# (1 of 2) PTHR12231:SF112 - RHODANESE-LIKE DOMAIN-CONTAINING PROTEIN 14, CHLOROPLASTIC (CHLRE_01g003550v5) in Chlamydomonas reinhardtii

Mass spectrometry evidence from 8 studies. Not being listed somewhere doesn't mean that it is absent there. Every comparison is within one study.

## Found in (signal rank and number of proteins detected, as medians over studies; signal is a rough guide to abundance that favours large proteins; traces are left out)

* cultured cells  #2400 of 4200 (4 studies, 1400 to 5000)

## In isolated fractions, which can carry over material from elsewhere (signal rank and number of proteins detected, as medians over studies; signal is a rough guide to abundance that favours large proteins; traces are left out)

* thylakoids, BN-PAGE gel region  #210 of 820 (1 study)

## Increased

* high light for 24 h vs normal light [Chlamydomonas reinhardtii cells grown photoautotrophically in TP medium (strains CC-124, CC-125 and CC-4375 IFT46::YFP)]: 1.8× (n=12)

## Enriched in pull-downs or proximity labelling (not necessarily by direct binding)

* uL5c-HA pull-down vs untagged control, both after 15 min at 40 °C [anti-HA pull-downs of plastid ribosomes (uL5c-HA) from Chlamydomonas reinhardtii CC-1690 cells vs anti-HA pull-downs from Chlamydomonas reinhardtii CC-1690 cells without HA-tagged protein]: quantified only in L5-HA 15 min heat (n=3)

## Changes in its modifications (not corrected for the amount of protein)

* S763 phosphorylation (CHLRE_01g003550v5): PetD ΔN vs wild type [Chlamydomonas reinhardtii cells]: 7.5× lower (n=4)
* T837 phosphorylation (CHLRE_01g003550v5): high light for 24 h vs normal light [Chlamydomonas reinhardtii cells grown photoautotrophically in TP medium (strains CC-124, CC-125 and CC-4375 IFT46::YFP)]: 2× higher (n=12)